## Small-molecule composition of a 2003 Carneros Chardonnay wine (Vitis vinifera) by GC-TOF MS

A commercial Chardonnay from Carneros, California (2003 vintage, labelled CH01) was profiled by gas chromatography–time-of-flight mass spectrometry with electron ionization, which detects derivatized polar compounds such as sugars, organic acids and amino acids. The wine was one of seventeen commercial white wines collected to relate chemical composition to mouthfeel.

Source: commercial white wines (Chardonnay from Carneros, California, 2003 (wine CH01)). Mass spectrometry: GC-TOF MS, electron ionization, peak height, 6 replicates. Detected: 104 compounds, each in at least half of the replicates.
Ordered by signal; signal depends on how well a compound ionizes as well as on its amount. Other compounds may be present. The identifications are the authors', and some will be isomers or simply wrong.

| rank | metabolite |
| --- | --- |
| 1 | Proline |
| 2 | Lactic acid |
| 3 | Succinic acid |
| 4 | Glycerol |
| 5 | Tartaric acid |
| 6 | Fructose |
| 7 | Alanine |
| 8 | Glucose |
| 9 | GABA |
| 10 | myo-Inositol |
| 11 | Mannitol |
| 12 | Pyroglutamic acid |
| 13 | Malic acid |
| 14 | Galacturonic acid |
| 15 | Erythritol |
| 16 | Sorbitol |
| 17 | Citric acid |
| 18 | Leucine |
| 19 | Glycine |
| 20 | 2-Hydroxyglutaric acid |
| 21 | Galactose |
| 22 | Stearic acid |
| 23 | Lysine |
| 24 | Ornithine |
| 25 | Arabinose |
| 26 | Shikimic acid |
| 27 | Valine |
| 28 | Xylose |
| 29 | Aspartic acid |
| 30 | Tyrosine |
| 31 | Serine |
| 32 | Isoleucine |
| 33 | Phenylalanine |
| 34 | Threonine |
| 35 | Putrescine |
| 36 | 4-Hydroxyproline |
| 37 | Citramalic acid |
| 38 | Pipecolic acid |
| 39 | Fucose |
| 40 | N-Acetylhexosamine |
| 41 | beta-Alanine |
| 42 | Glutamic acid |
| 43 | N-Acetylmannosamine |
| 44 | Cellobiose |
| 45 | Dehydroascorbic acid |
| 46 | Galactosylglycerol |
| 47 | Pelargonic acid |
| 48 | Palmitic acid |
| 49 | Asparagine |
| 50 | Threitol |
| 51 | Arabitol |
| 52 | Lauric acid |
| 53 | Uracil |
| 54 | Threonic acid |
| 55 | Ribose |
| 56 | Sophorose |
| 57 | Melibiose |
| 58 | Citrulline |
| 59 | Methionine |
| 60 | Gluconic acid |
| 61 | Isocitric acid |
| 62 | 2-Isopropylmalic acid |
| 63 | Lyxitol |
| 64 | Isothreonic acid |
| 65 | Glyceric acid |
| 66 | Glucoheptulose |
| 67 | Benzoic acid |
| 68 | Isogalactinol |
| 69 | Butyl stearate |
| 70 | Homoserine |
| 71 | Maltose |
| 72 | Talose |
| 73 | Urea |
| 74 | Ribonic acid |
| 75 | Quinic acid |
| 76 | 2-Oxoglutaric acid |
| 77 | Pseudouridine |
| 78 | Glucuronic acid |
| 79 | Heptadecanoic acid |
| 80 | 1-Hexadecanol |
| 81 | Spermidine |
| 82 | 3,6-Anhydrogalactose |
| 83 | Trehalose |
| 84 | Xylitol |
| 85 | Cysteine |
| 86 | Behenic acid |
| 87 | Galactonic acid |
| 88 | 3-Hydroxy-3-methylglutaric acid |
| 89 | Galactinol |
| 90 | Arachidic acid |
| 91 | Caffeic acid |
| 92 | Suberylglycine |
| 93 | Xanthine |
| 94 | Glycerol 3-phosphate |
| 95 | Octadecanol |
| 96 | Inulobiose |
| 97 | Guanine |
| 98 | Indole-3-lactic acid |
| 99 | Saccharopine |
| 100 | Nicotianamine |
| 101 | 2-Ketoisocaproic acid |
| 102 | Tryptophan |
| 103 | Oleic acid |
| 104 | Uridine |

Proline leads the list; it is the main amino acid left in finished wine because yeast hardly use it during anaerobic fermentation. Glycerol and succinic acid are typical by-products of alcoholic fermentation. Lactic acid far exceeds malic acid, the pattern expected when a wine has gone through malolactic conversion by lactic acid bacteria.